# Rgs3, Regulator of G-protein signaling 3, Rattus norvegicus

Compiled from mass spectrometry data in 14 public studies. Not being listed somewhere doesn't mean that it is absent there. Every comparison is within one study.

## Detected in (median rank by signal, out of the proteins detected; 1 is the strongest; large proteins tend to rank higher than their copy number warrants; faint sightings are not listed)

* frontal cortex; no. 2600 of 6700 (1 study)
* trigeminal ganglion; no. 2500 of 4800 (1 study)
* spinal cord; no. 2700 of 5500 (4 studies, 1900 to 4700)
* glomerulus; no. 3600 of 6200 (1 study)
* neurointermediate lobe of pituitary; no. 4200 of 7400 (2 studies, 3600 to 4800)

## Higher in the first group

* angiotumoroid (tumor cells plus microvascular fragments) vs microvascular fragment spheroid, in angiotumoroids of primary rat breast tumor cells co-cultured with adipose-derived microvascular fragments in low-attachment culture vs spheroids of rat adipose-derived microvascular fragments grown in low-attachment culture: 2.2x (n=4)
* 3 days of differentiation vs undifferentiated myoblasts, in membrane-enriched fraction of rat L6 myoblast cell line differentiated into myotubes: 1.5x (n=3)
* 7-day myotubes vs undifferentiated myoblasts, in membrane-enriched fraction of rat L6 myoblast cell line differentiated into myotubes: 1.9x (n=3)

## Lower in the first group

* angiotumoroid (tumor cells plus microvascular fragments) vs tumor cell spheroid, in angiotumoroids of primary rat breast tumor cells co-cultured with adipose-derived microvascular fragments in low-attachment culture vs spheroids of primary rat breast tumor cells grown in low-attachment culture: 2.1x (n=4)
* thapsigargin 200 nM (16 h) vs untreated, in rat INS-1E insulinoma cells: 1.6x (n=2)
* thapsigargin 200 nM (24 h) vs untreated, in rat INS-1E insulinoma cells: 1.5x (n=2)

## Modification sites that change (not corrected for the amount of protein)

* S713 phosphorylation (P49797): thapsigargin vs untreated, in differentiated rat L6 myotubes: 2.3x lower (n=4)
* S716 phosphorylation (P49797): DNP vs untreated, in differentiated rat L6 myotubes: 1.8x higher (n=4)
* S716 phosphorylation (P49797): thapsigargin vs untreated, in differentiated rat L6 myotubes: 2.3x lower (n=4)
* S777 phosphorylation (P49797): cyclosporine A (3 days) vs saline vehicle, in kidney of Wistar rats: 1.6x higher (n=4)
* S777 phosphorylation (P49797): cyclosporine A (3 weeks) vs saline vehicle, in kidney of Wistar rats: 1.6x higher (n=4)